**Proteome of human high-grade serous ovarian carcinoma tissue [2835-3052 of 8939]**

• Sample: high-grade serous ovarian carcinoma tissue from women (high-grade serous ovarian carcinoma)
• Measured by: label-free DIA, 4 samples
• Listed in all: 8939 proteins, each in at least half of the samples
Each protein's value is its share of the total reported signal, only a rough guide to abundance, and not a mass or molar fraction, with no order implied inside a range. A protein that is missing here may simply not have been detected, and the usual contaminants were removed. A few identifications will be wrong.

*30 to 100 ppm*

| Gene name | Accession | Protein name |
| --- | --- | --- |
| AAK1 | Q2M2I8 | AP2-associated protein kinase 1 |
| ACAD8 | Q9UKU7 | Isobutyryl-CoA dehydrogenase, mitochondrial |
| ACSS1 | Q9NUB1 | Acetyl-coenzyme A synthetase 2-like, mitochondrial |
| ACSS2 | Q9NR19 | Acetyl-coenzyme A synthetase, cytoplasmic |
| ACSS3 | Q9H6R3 | Acyl-CoA synthetase short-chain family member 3, mitochondrial |
| AKR1C3 | P42330 | Aldo-keto reductase family 1 member C3 |
| ALG2 | Q9H553 | Alpha-1,3/1,6-mannosyltransferase ALG2 |
| ANKHD1 | Q8IWZ3 | Ankyrin repeat and KH domain-containing protein 1 |
| AP1S1 | P61966 | AP-1 complex subunit sigma-1A |
| AP3M1 | Q9Y2T2 | AP-3 complex subunit mu-1 |
| AP3S1 | Q92572 | AP-3 complex subunit sigma-1 |
| ARFGAP2 | Q8N6H7 | ADP-ribosylation factor GTPase-activating protein 2 |
| ARHGAP17 | Q68EM7 | Rho GTPase-activating protein 17 |
| ASAP1 | Q9ULH1 | Arf-GAP with SH3 domain, ANK repeat and PH domain-containing protein 1 |
| ASMTL | O95671 | Probable bifunctional dTTP/UTP pyrophosphatase/methyltransferase protein |
| ATL2 | Q8NHH9 | Atlastin-2 |
| ATP13A1 | Q9HD20 | Endoplasmic reticulum transmembrane helix translocase |
| ATP6V1D | Q9Y5K8 | V-type proton ATPase subunit D |
| BCKDHA | P12694 | 2-oxoisovalerate dehydrogenase subunit alpha, mitochondrial |
| BCKDK | O14874 | Branched-chain alpha-ketoacid dehydrogenase kinase |
| BET1 | O15155 | BET1 homolog |
| BIN1 | O00499 | Myc box-dependent-interacting protein 1 |
| BORCS6 | Q96GS4 | BLOC-1-related complex subunit 6 |
| BRD4 | O60885 | Bromodomain-containing protein 4 |
| BUD31 | P41223 | Protein BUD31 homolog |
| C8orf82 | Q6P1X6 | UPF0598 protein C8orf82 |
| CBS | P35520 | Cystathionine beta-synthase |
| CCDC12 | Q8WUD4 | Coiled-coil domain-containing protein 12 |
| CCDC25 | Q86WR0 | Coiled-coil domain-containing protein 25 |
| CCDC50 | Q8IVM0 | Coiled-coil domain-containing protein 50 |
| CDH24 | Q86UP0 | Cadherin-24 |
| CDK4 | P11802 | Cyclin-dependent kinase 4 |
| CFAP99 | D6REC4 | Cilia- and flagella-associated protein 99 |
| CFHR5 | Q9BXR6 | Complement factor H-related protein 5 |
| CHURC1 | Q8WUH1 | Protein Churchill |
| CLCC1 | Q96S66 | Chloride channel CLIC-like protein 1 |
| CMAS | Q8NFW8 | N-acylneuraminate cytidylyltransferase |
| CNOT9 | Q92600 | CCR4-NOT transcription complex subunit 9 |
| COASY | Q13057 | Bifunctional coenzyme A synthase |
| COG7 | P83436 | Conserved oligomeric Golgi complex subunit 7 |
| COX7B | P24311 | Cytochrome c oxidase subunit 7B, mitochondrial |
| CPSF3 | Q9UKF6 | Cleavage and polyadenylation specificity factor subunit 3 |
| CPT1C | Q8TCG5 | Palmitoyl thioesterase CPT1C |
| CSTF3 | Q12996 | Cleavage stimulation factor subunit 3 |
| CYP51A1 | Q16850 | Lanosterol 14-alpha demethylase |
| CYTH1 | Q15438 | Cytohesin-1 |
| DAP3 | P51398 | Small ribosomal subunit protein mS29 |
| DBR1 | Q9UK59 | Lariat debranching enzyme |
| DCAKD | Q8WVC6 | Dephospho-CoA kinase domain-containing protein |
| DCPS | Q96C86 | m7GpppX diphosphatase |
| DCTN4 | Q9UJW0 | Dynactin subunit 4 |
| DENND2A | Q9ULE3 | DENN domain-containing protein 2A |
| DLG1 | Q12959 | Disks large homolog 1 |
| DMAC1 | Q96GE9 | Distal membrane-arm assembly complex protein 1 |
| DNAJC2 | Q99543 | DnaJ homolog subfamily C member 2 |
| DNAJC9 | Q8WXX5 | DnaJ homolog subfamily C member 9 |
| DSCC1 | Q9BVC3 | Sister chromatid cohesion protein DCC1 |
| EFHD2 | Q96C19 | EF-hand domain-containing protein D2 |
| EIPR1 | Q53HC9 | EARP and GARP complex-interacting protein 1 |
| EPS8L2 | Q9H6S3 | Epidermal growth factor receptor kinase substrate 8-like protein 2 |
| ERG28 | Q9UKR5 | Ergosterol biosynthetic protein 28 homolog |
| ERGIC2 | Q96RQ1 | Endoplasmic reticulum-Golgi intermediate compartment protein 2 |
| ERGIC3 | Q9Y282 | Endoplasmic reticulum-Golgi intermediate compartment protein 3 |
| ETFDH | Q16134 | Electron transfer flavoprotein-ubiquinone oxidoreductase, mitochondrial |
| EVL | Q9UI08 | Ena/VASP-like protein |
| EXOC7 | Q9UPT5 | Exocyst complex component 7 |
| F12 | P00748 | Coagulation factor XII |
| FARP1 | Q9Y4F1 | FERM, ARHGEF and pleckstrin domain-containing protein 1 |
| FCGRT | P55899 | IgG receptor FcRn large subunit p51 |
| FLAD1 | Q8NFF5 | FAD synthase |
| FLYWCH2 | Q96CP2 | FLYWCH family member 2 |
| FMNL2 | Q96PY5 | Formin-like protein 2 |
| FUCA2 | Q9BTY2 | Plasma alpha-L-fucosidase |
| G3BP2 | Q9UN86 | Ras GTPase-activating protein-binding protein 2 |
| GET4 | Q7L5D6 | Golgi to ER traffic protein 4 homolog |
| GGA1 | Q9UJY5 | ADP-ribosylation factor-binding protein GGA1 |
| GMDS | O60547 | GDP-mannose 4,6 dehydratase |
| GNB4 | Q9HAV0 | Guanine nucleotide-binding protein subunit beta-4 |
| GNPDA2 | Q8TDQ7 | Glucosamine-6-phosphate deaminase 2 |
| GPAA1 | O43292 | GPI-anchor transamidase component GPAA1 |
| HAT1 | O14929 | Histone acetyltransferase type B catalytic subunit |
| HDHD5 | Q9BXW7 | Haloacid dehalogenase-like hydrolase domain-containing 5 |
| HMGN4 | O00479 | High mobility group nucleosome-binding domain-containing protein 4 |
| IFI35 | P80217 | Interferon-induced 35 kDa protein |
| IGHA2 | P01877 | Immunoglobulin heavy constant alpha 2 |
| IGKV1-6 | A0A0C4DH72 | Immunoglobulin kappa variable 1-6 |
| IGKV3D-15 | A0A087WSY6 | Immunoglobulin kappa variable 3D-15 |
| IGLV3-10 | A0A075B6K4 | Immunoglobulin lambda variable 3-10 |
| IGLV8-61 | A0A075B6I0 | Immunoglobulin lambda variable 8-61 |
| IMUP | Q9GZP8 | Immortalization up-regulated protein |
| IRF2BP1 | Q8IU81 | Interferon regulatory factor 2-binding protein 1 |
| IRF3 | Q14653 | Interferon regulatory factor 3 |
| IRGQ | Q8WZA9 | Immunity-related GTPase family Q protein |
| ITGB5 | P18084 | Integrin beta-5 |
| ITIH3 | Q06033 | Inter-alpha-trypsin inhibitor heavy chain H3 |
| KANK1 | Q14678 | KN motif and ankyrin repeat domain-containing protein 1 |
| KANK4 | Q5T7N3 | KN motif and ankyrin repeat domain-containing protein 4 |
| KLHL14 | Q9P2G3 | Kelch-like protein 14 |
| L2HGDH | Q9H9P8 | L-2-hydroxyglutarate dehydrogenase, mitochondrial |
| LAD1 | O00515 | Ladinin-1 |
| LIG1 | P18858 | DNA ligase 1 |
| LIMA1 | Q9UHB6 | LIM domain and actin-binding protein 1 |
| LSM7 | Q9UK45 | U6 snRNA-associated Sm-like protein LSm7 |
| MAD2L1 | Q13257 | Mitotic spindle assembly checkpoint protein MAD2A |
| MAP2K3 | P46734 | Dual specificity mitogen-activated protein kinase kinase 3 |
| MCAM | P43121 | Cell surface glycoprotein MUC18 |
| MCRIP1 | C9JLW8 | Mapk-regulated corepressor-interacting protein 1 |
| MDP1 | Q86V88 | Magnesium-dependent phosphatase 1 |
| MED13L | Q71F56 | Mediator of RNA polymerase II transcription subunit 13-like |
| MEIS1 | O00470 | Homeobox protein Meis1 |
| MEMO1 | Q9Y316 | Protein MEMO1 |
| METAP1 | P53582 | Methionine aminopeptidase 1 |
| MRPL14 | Q6P1L8 | Large ribosomal subunit protein uL14m |
| MRPL9 | Q9BYD2 | Large ribosomal subunit protein bL9m |
| MRPS2 | Q9Y399 | Small ribosomal subunit protein uS2m |
| MYCBP2 | O75592 | E3 ubiquitin-protein ligase MYCBP2 |
| MYL4 | P12829 | Myosin light chain 4 |
| MYO1B | O43795 | Unconventional myosin-Ib |
| MYO5B | Q9ULV0 | Unconventional myosin-Vb |
| NAA25 | Q14CX7 | N-alpha-acetyltransferase 25, NatB auxiliary subunit |
| NAGLU | P54802 | Alpha-N-acetylglucosaminidase |
| NAPG | Q99747 | Gamma-soluble NSF attachment protein |
| NBN | O60934 | Nibrin |
| NCKAP1L | P55160 | Nck-associated protein 1-like |
| NEK9 | Q8TD19 | Serine/threonine-protein kinase Nek9 |
| NME6 | O75414 | Nucleoside diphosphate kinase 6 |
| NRAS | P01111 | GTPase NRas |
| NRDC | O43847 | Nardilysin |
| NT5C2 | P49902 | Cytosolic purine 5'-nucleotidase |
| NUP37 | Q8NFH4 | Nucleoporin Nup37 |
| NUP43 | Q8NFH3 | Nucleoporin Nup43 |
| NXF1 | Q9UBU9 | Nuclear RNA export factor 1 |
| OGFR | Q9NZT2 | Opioid growth factor receptor |
| OGT | O15294 | UDP-N-acetylglucosamine--peptide N-acetylglucosaminyltransferase 110 kDa subunit |
| OPLAH | O14841 | 5-oxoprolinase |
| OXA1L | Q15070 | Mitochondrial inner membrane protein OXA1L |
| PALM | O75781 | Paralemmin-1 |
| PAPOLA | P51003 | Poly(A) polymerase alpha |
| PDHX | O00330 | Pyruvate dehydrogenase protein X component, mitochondrial |
| PDZD11 | Q5EBL8 | PDZ domain-containing protein 11 |
| PFDN4 | Q9NQP4 | Prefoldin subunit 4 |
| PHYKPL | Q8IUZ5 | 5-phosphohydroxy-L-lysine phospho-lyase |
| PIP4K2C | Q8TBX8 | Phosphatidylinositol 5-phosphate 4-kinase type-2 gamma |
| POGLUT3 | Q7Z4H8 | Protein O-glucosyltransferase 3 |
| POLR1D | P0DPB6 | DNA-directed RNA polymerases I and III subunit RPAC2 |
| POLR2E | P19388 | DNA-directed RNA polymerases I, II, and III subunit RPABC1 |
| POLR2H | P52434 | DNA-directed RNA polymerases I, II, and III subunit RPABC3 |
| PPP1R21 | Q6ZMI0 | Protein phosphatase 1 regulatory subunit 21 |
| PPP1R8 | Q12972 | Nuclear inhibitor of protein phosphatase 1 |
| PRPF38A | Q8NAV1 | Pre-mRNA-splicing factor 38A |
| PRPF4 | O43172 | U4/U6 small nuclear ribonucleoprotein Prp4 |
| PRRC2A | P48634 | Protein PRRC2A |
| PSME4 | Q14997 | Proteasome activator complex subunit 4 |
| PTPN1 | P18031 | Tyrosine-protein phosphatase non-receptor type 1 |
| PUM1 | Q14671 | Pumilio homolog 1 |
| PUS7 | Q96PZ0 | Pseudouridylate synthase 7 homolog |
| PWP1 | Q13610 | Periodic tryptophan protein 1 homolog |
| RAB3GAP2 | Q9H2M9 | Rab3 GTPase-activating protein non-catalytic subunit |
| RAB9A | P51151 | Ras-related protein Rab-9A |
| RABL6 | Q3YEC7 | Rab-like protein 6 |
| RBM42 | Q9BTD8 | RNA-binding protein 42 |
| RBMXL1 | Q96E39 | RNA binding motif protein, X-linked-like-1 |
| RFC5 | P40937 | Replication factor C subunit 5 |
| RMDN1 | Q96DB5 | Regulator of microtubule dynamics protein 1 |
| RP2 | O75695 | Protein XRP2 |
| RPIA | P49247 | Ribose-5-phosphate isomerase |
| RRS1 | Q15050 | Ribosome biogenesis regulatory protein homolog |
| SAP30BP | Q9UHR5 | SAP30-binding protein |
| SCAMP2 | O15127 | Secretory carrier-associated membrane protein 2 |
| SCAMP3 | O14828 | Secretory carrier-associated membrane protein 3 |
| SCPEP1 | Q9HB40 | Retinoid-inducible serine carboxypeptidase |
| SEC16A | O15027 | Protein transport protein Sec16A |
| SIN3A | Q96ST3 | Paired amphipathic helix protein Sin3a |
| SIRT5 | Q9NXA8 | NAD-dependent protein deacylase sirtuin-5, mitochondrial |
| SKIC2 | Q15477 | Superkiller complex protein 2 |
| SKIC3 | Q6PGP7 | Superkiller complex protein 3 |
| SLC1A5 | Q15758 | Neutral amino acid transporter B(0) |
| SLC44A1 | Q8WWI5 | Choline transporter-like protein 1 |
| SLC66A3 | Q8N755 | Solute carrier family 66 member 3 |
| SLK | Q9H2G2 | STE20-like serine/threonine-protein kinase |
| SNTB1 | Q13884 | Beta-1-syntrophin |
| SNW1 | Q13573 | SNW domain-containing protein 1 |
| SNX9 | Q9Y5X1 | Sorting nexin-9 |
| SOD3 | P08294 | Extracellular superoxide dismutase [Cu-Zn] |
| SPTB | P11277 | Spectrin beta chain, erythrocytic |
| STX4 | Q12846 | Syntaxin-4 |
| TAPBPL | Q9BX59 | Tapasin-related protein |
| TBCD | Q9BTW9 | Tubulin-specific chaperone D |
| TCEAL3 | Q969E4 | Transcription elongation factor A protein-like 3 |
| TEX264 | Q9Y6I9 | Testis-expressed protein 264 |
| THOC1 | Q96FV9 | THO complex subunit 1 |
| THOC3 | Q96J01 | THO complex subunit 3 |
| TMED3 | Q9Y3Q3 | Transmembrane emp24 domain-containing protein 3 |
| TMEM179B | Q7Z7N9 | Transmembrane protein 179B |
| TMEM97 | Q5BJF2 | Sigma intracellular receptor 2 |
| TMOD1 | P28289 | Tropomodulin-1 |
| TP53BP1 | Q12888 | TP53-binding protein 1 |
| TPMT | P51580 | Thiopurine S-methyltransferase |
| TPPP3 | Q9BW30 | Tubulin polymerization-promoting protein family member 3 |
| TRAM1 | Q15629 | Translocating chain-associated membrane protein 1 |
| TRRAP | Q9Y4A5 | Transformation/transcription domain-associated protein |
| TSC22D1 | Q15714 | TSC22 domain family protein 1 |
| TUBG1 | P23258 | Tubulin gamma-1 chain |
| TXNRD2 | Q9NNW7 | Thioredoxin reductase 2, mitochondrial |
| UBE2G2 | P60604 | Ubiquitin-conjugating enzyme E2 G2 |
| UBE4A | Q14139 | Ubiquitin conjugation factor E4 A |
| UCHL5 | Q9Y5K5 | Ubiquitin carboxyl-terminal hydrolase isozyme L5 |
| UNG | P13051 | Uracil-DNA glycosylase |
| VAMP3 | Q15836 | Vesicle-associated membrane protein 3 |
| VPS16 | Q9H269 | Vacuolar protein sorting-associated protein 16 homolog |
| VWF | P04275 | von Willebrand factor |
| WDFY1 | Q8IWB7 | WD repeat and FYVE domain-containing protein 1 |
| WDR18 | Q9BV38 | WD repeat-containing protein 18 |
| WDR43 | Q15061 | WD repeat-containing protein 43 |
| WIPF2 | Q8TF74 | WAS/WASL-interacting protein family member 2 |
| ZCCHC8 | Q6NZY4 | Zinc finger CCHC domain-containing protein 8 |
| ZPR1 | O75312 | Zinc finger protein ZPR1 |
| ZW10 | O43264 | Centromere/kinetochore protein zw10 homolog |